## Sus scrofa HRC – histidine rich calcium binding protein

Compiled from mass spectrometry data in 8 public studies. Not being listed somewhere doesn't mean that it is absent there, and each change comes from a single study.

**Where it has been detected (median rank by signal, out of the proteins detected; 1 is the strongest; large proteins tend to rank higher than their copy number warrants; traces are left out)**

right ventricle [rank 250 of 5000 (1 study)]
left ventricle [rank 260 of 5000 (1 study)]
skeletal muscle [rank 120 of 780 (1 study)]
left atrium [rank 390 of 5200 (1 study)]
fermented sausage (Sus scrofa with Lactococcus lactis) [rank 260 of 1900 (1 study)]
skeletal muscle [rank 280 of 1900 (2 studies, 240 to 310)]
right atrium [rank 460 of 5200 (1 study)]
heart left ventricle [rank 440 of 2400 (2 studies, 340 to 540)]
longissimus dorsi muscle [rank 1400 of 5100 (1 study)]
heart [rank 1200 of 2400 (1 study)]

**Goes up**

longissimus dorsi muscle of large-body Lijiang pigs | 6 months vs 0 months old, large-body Lijiang pigs | 2.9x (n=3)
longissimus dorsi muscle of small-body Lijiang pigs | 6 months vs 0 months old, small-body Lijiang pigs | 1.9x (n=3)